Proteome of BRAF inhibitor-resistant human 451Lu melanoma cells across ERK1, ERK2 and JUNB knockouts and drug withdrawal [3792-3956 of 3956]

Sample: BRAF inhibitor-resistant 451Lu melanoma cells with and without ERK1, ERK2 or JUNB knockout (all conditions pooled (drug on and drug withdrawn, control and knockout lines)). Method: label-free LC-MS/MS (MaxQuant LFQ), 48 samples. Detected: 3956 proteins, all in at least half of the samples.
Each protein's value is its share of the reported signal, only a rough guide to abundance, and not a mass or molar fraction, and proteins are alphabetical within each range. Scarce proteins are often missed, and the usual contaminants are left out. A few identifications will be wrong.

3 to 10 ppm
ABHD16A; ADAM17; AGO1; ALCAM; AP3M2; ARFIP2; ARHGAP35; ARHGEF11; ATP6V0A2; ATPAF2; ATXN3; ATXN7; BACH1; BNIP3L; C5orf24; CANT1; CDK13; CDK5RAP1; CIZ1; CNOT7.
COA1; COA7; COG2; COMMD1; CREBBP; CTSL; DHFR; DHX35; DHX57; DMAC2L; DNAJC17; EDEM3; ELL; ERCC2; EXD2; EYA3; EZH2; FAM107B; FBXW11/BTRC; FCHSD2.
FIBP; FRYL; GET4; GFM2; GOLGA1; GPATCH11; GRK3; GTF2E2; GTF2H2C/GTF2H2; HDAC3; HDDC3; HDHD3; HECTD3; IL16; KCTD10; KIF3B; KMT2A; LARS2; LPCAT1; LRCH1.
MAN2A1; MANBA; MAOA; MAP4K3; MAPK14; MAPK3; MBD4; MBLAC2; MED31; MICU2; MINK1; MMTAG2; MRPL23; MSH3; MTG2; NAA35; NCSTN; NDUFAF7; NKRF; NUDT9.
NUF2; OGA; OIP5; OSBPL3; PARL; PCGF5; PDCD4; PDXP; PHLDB1; PMS2; POLR2D; POLR3G; PPM1B; PRKAB1; PRR12; PSMG4; PVR; QPCTL; RAD18; RARS2.
RASAL2; REPIN1; RHOT1; RIPK2; RNASEH2A; RNF25; RPAP1; SAMD1; SCD5; SIPA1; SKI; SLC7A11; SMG9; SMN1; SMPD2; SNAPC1; SNX16; SOWAHC; SPG7; SPIN1.
SS18L1; STAU2; TERF2; THEMIS2; THOC3; TIPIN; TLK1; TMEM168; TMEM184B; TMPPE; TOP3A; TRANK1; TRAPPC5; TRIP13; TRPS1; TRUB2; TSPAN14; TUT1; TXNIP; UBQLN2.
UIMC1; VPS41; VTI1A; WDR44; WIZ; YAP1; ZC3H7A; ZDHHC5; ZNF512; ZNF609.

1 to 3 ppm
APBB1; ARHGAP31; C17orf75; C1orf21; CCDC9; CD320; CKAP2L; ETV3; EYA4; KIF3C; KLF16; NR3C1.
QPCT; RSAD1; TAPBP.